## Arabidopsis thaliana leaf chloroplasts from a myc-tagged FtsH12 line: anti-c-myc versus anti-His control pull-down

FtsH12 is a chloroplast ATP-dependent zinc metalloprotease thought to act with inactive FtsHi proteins and plastid NAD-malate dehydrogenase in a motor that drives protein import into the chloroplast. A native-promoter, myc-tagged FtsH12 construct rescued an otherwise embryo-lethal ftsh12 T-DNA insertion line. Detergent-solubilized chloroplasts from six-week-old leaves of this line were incubated with beads carrying either anti-c-myc antibody or an unrelated anti-His antibody. The anti-His beads serve as a control for proteins that stick to beads and antibodies without binding the tag.

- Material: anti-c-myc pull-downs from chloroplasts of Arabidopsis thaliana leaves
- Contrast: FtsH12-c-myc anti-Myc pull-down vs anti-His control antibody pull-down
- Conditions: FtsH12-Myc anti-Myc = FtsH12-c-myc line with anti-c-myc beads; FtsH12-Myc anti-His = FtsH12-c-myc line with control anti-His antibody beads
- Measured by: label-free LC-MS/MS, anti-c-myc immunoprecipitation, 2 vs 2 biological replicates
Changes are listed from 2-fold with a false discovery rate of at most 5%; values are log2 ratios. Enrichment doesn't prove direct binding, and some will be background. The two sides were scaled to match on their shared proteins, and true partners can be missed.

Of 52 proteins tested, 1 was enriched.

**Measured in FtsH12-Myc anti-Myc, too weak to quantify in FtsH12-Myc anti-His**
Symbol	Protein id	Protein name	Replicates detected
FTSH12	Q9SAJ3	ATP-dependent zinc metalloprotease FTSH 12, chloroplastic	2/2

The tagged FtsH12 was detected with the anti-c-myc beads and not detected with the anti-His control beads. This confirms specific capture of the bait from the same chloroplast material. Because there are only two pull-downs per antibody, partners that bind weakly or come down in small amounts may not separate clearly from nonspecific background.